Title: Gallus gallus Peptidyl-prolyl cis-trans isomerase E (PPIE)

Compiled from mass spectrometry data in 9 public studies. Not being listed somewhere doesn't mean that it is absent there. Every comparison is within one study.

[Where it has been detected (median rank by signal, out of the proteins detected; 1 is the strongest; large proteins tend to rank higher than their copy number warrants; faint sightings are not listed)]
  bursa of Fabricius (Gallus gallus with Reticuloendotheliosis virus) — #660 of 5600 (1 study)
  chondrogenic micromass culture — #990 of 5900 (1 study)
  liver — #1200 of 5300 (1 study)
  DT40 cells — #1200 of 5100 (2 studies, 950 to 1400)
  brain — #1800 of 6300 (1 study)
  midbrain — #1800 of 5800 (1 study)
  embryonic fibroblasts — #1500 of 2300 (1 study)

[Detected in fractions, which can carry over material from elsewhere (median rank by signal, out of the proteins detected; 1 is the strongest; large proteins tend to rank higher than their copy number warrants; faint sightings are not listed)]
  DT40 cells, chromatin — #800 of 4200 (1 study)

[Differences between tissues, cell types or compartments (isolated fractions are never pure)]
  Gallus gallus embryo cells; migrasomes (collagen) vs cell body: 1.8-fold lower (n=3)
  Gallus gallus embryo cells; migrasomes (trypsin) vs cell body: 2.1-fold lower (n=2)